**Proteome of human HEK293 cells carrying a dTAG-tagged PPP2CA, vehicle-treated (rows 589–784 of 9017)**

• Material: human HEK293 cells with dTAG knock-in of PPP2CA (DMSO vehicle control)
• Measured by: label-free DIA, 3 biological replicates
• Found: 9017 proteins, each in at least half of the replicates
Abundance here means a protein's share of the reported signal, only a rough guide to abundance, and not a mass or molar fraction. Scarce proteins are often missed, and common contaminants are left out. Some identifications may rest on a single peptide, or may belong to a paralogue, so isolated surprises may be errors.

589. PRMT1; 0.025%
590. TECR; 0.024%
591. TNPO1/TNPO2; 0.024%
592. GARS1; 0.024%
593. ARHGDIA; 0.024%
594. SLC1A5; 0.024%
595. RPE; 0.024%
596. COX5A; 0.024%
597. PFKL/PFKM/PFKP; 0.024%
598. PDHB; 0.024%
599. AP1B1/AP2B1; 0.024%
600. MCM3; 0.024%
601. RAB14; 0.024%
602. GSR; 0.024%
603. NDUFA13; 0.024%
604. SARNP; 0.024%
605. CAPRIN1; 0.024%
606. PABPN1; 0.024%
607. SBDS; 0.024%
608. FARSB; 0.024%
609. ACADM; 0.024%
610. TIAL1; 0.024%
611. DSTN; 0.024%
612. COX6B1; 0.024%
613. RANGAP1; 0.024%
614. PYGL; 0.024%
615. QARS1; 0.024%
616. MCM5; 0.024%
617. LMNA; 0.024%
618. ARPC2; 0.024%
619. EIF4B; 0.024%
620. DKC1; 0.024%
621. RAC1/RAC2/RAC3; 0.023%
622. RPN2; 0.023%
623. FMR1/FXR1/FXR2; 0.023%
624. TOMM40; 0.023%
625. TMX1; 0.023%
626. PGD; 0.023%
627. HNRNPA0; 0.023%
628. EIF4E; 0.023%
629. BASP1; 0.023%
630. ACAT1; 0.023%
631. ZNF324; 0.023%
632. FDPS; 0.023%
633. JPT1; 0.023%
634. COPB2; 0.023%
635. PFDN2; 0.023%
636. RNPS1; 0.023%
637. EIF3L; 0.023%
638. RRM1; 0.023%
639. SRRM2; 0.023%
640. HSD17B12; 0.023%
641. NAMPT; 0.023%
642. DDX6; 0.023%
643. PSIP1; 0.023%
644. SRP14; 0.023%
645. SFXN1; 0.023%
646. RBM4/RBM4B; 0.023%
647. PRDX5; 0.023%
648. RBM14; 0.023%
649. VAPA; 0.023%
650. PSMD1; 0.023%
651. COPB1; 0.022%
652. LSM7; 0.022%
653. EIF4A2; 0.022%
654. TTC28; 0.022%
655. CSNK2B; 0.022%
656. LBR; 0.022%
657. ATP5PD; 0.022%
658. P4HB; 0.022%
659. RALYL; 0.022%
660. COPZ1; 0.022%
661. SLIRP; 0.022%
662. OTUB1; 0.022%
663. STT3A/STT3B; 0.022%
664. CBX3; 0.022%
665. HADH; 0.022%
666. SF3A3; 0.022%
667. PTGFRN; 0.022%
668. GLOD4; 0.022%
669. MCTS1; 0.022%
670. CNPY2; 0.022%
671. AIMP2; 0.022%
672. RTRAF; 0.022%
673. U2AF1; 0.022%
674. EFTUD2; 0.022%
675. TRA2B; 0.022%
676. RAB1A/RAB1B; 0.022%
677. NOP56; 0.022%
678. KCTD12; 0.022%
679. MSN/RDX; 0.022%
680. ELOC; 0.022%
681. CORO1C; 0.021%
682. YWHAH; 0.021%
683. EIF3M; 0.021%
684. PSPH; 0.021%
685. SEPTIN11/SEPTIN6/SEPTIN8; 0.021%
686. LRRK1; 0.021%
687. ATAD3A/ATAD3B; 0.021%
688. SNRPC; 0.021%
689. ACAT2; 0.021%
690. TTLL12; 0.021%
691. CNIH4; 0.021%
692. TXNDC5; 0.021%
693. EIF3I; 0.021%
694. CPSF6; 0.021%
695. HADHB; 0.021%
696. VARS1; 0.021%
697. PSMD14; 0.021%
698. KDM3B; 0.021%
699. POLR2A; 0.021%
700. HSPH1; 0.021%
701. RALY; 0.021%
702. SLC25A11; 0.021%
703. ATP5PB; 0.021%
704. PPM1G; 0.021%
705. GLUD1; 0.021%
706. CDKN2A; 0.021%
707. COX7A2; 0.021%
708. MCM4; 0.021%
709. APRT; 0.021%
710. BRIX1; 0.02%
711. HNRNPUL1; 0.02%
712. JPT2; 0.02%
713. PSMD2; 0.02%
714. ATP2A2; 0.02%
715. PFAS; 0.02%
716. ISYNA1; 0.02%
717. TARDBP; 0.02%
718. LUC7L2; 0.02%
719. PLEC; 0.02%
720. BZW1/BZW2; 0.02%
721. MAD2L1; 0.02%
722. PBDC1; 0.02%
723. APC2; 0.02%
724. EIF3G; 0.02%
725. AP1M1; 0.02%
726. PRPF8; 0.02%
727. NSUN2; 0.02%
728. EIF5B; 0.02%
729. SAE1; 0.02%
730. SLC16A1; 0.02%
731. SNRPF; 0.02%
732. RPA2; 0.02%
733. PNN; 0.02%
734. GMPS; 0.02%
735. USP14; 0.02%
736. RCN1; 0.02%
737. PDCD6IP; 0.02%
738. PTPA; 0.02%
739. SOD2; 0.02%
740. TUBB2B; 0.02%
741. PSMD4; 0.02%
742. AKR1E2; 0.02%
743. TMED10; 0.02%
744. ECI1; 0.02%
745. SEC23A/SEC23B; 0.019%
746. SDHB; 0.019%
747. PSMC4; 0.019%
748. MGST2; 0.019%
749. FLNB; 0.019%
750. RANBP6; 0.019%
751. NOP2; 0.019%
752. HACD3; 0.019%
753. PSMD13; 0.019%
754. PFN2; 0.019%
755. EMG1; 0.019%
756. RPA3; 0.019%
757. GSTM3; 0.019%
758. FARSA; 0.019%
759. CELF1; 0.019%
760. PREP; 0.019%
761. SMARCA5; 0.019%
762. FLT1/FLT4/MAPK1/…; 0.019%
763. DCHS2; 0.019%
764. SF3A2; 0.019%
765. GTF2I; 0.019%
766. SNRPA/SNRPB2; 0.019%
767. RBP1; 0.019%
768. NUP50; 0.019%
769. ACIN1; 0.019%
770. ARCN1; 0.019%
771. UFM1; 0.019%
772. RARS1; 0.019%
773. ACTL6A; 0.019%
774. PQBP1; 0.019%
775. PFDN6; 0.018%
776. EEF1E1; 0.018%
777. TUBG1/TUBG2; 0.018%
778. GNB1/GNB2/GNB4; 0.018%
779. TXNDC17; 0.018%
780. PSMD3; 0.018%
781. ETFB; 0.018%
782. NDUFAB1; 0.018%
783. NOLC1; 0.018%
784. LMNB2; 0.018%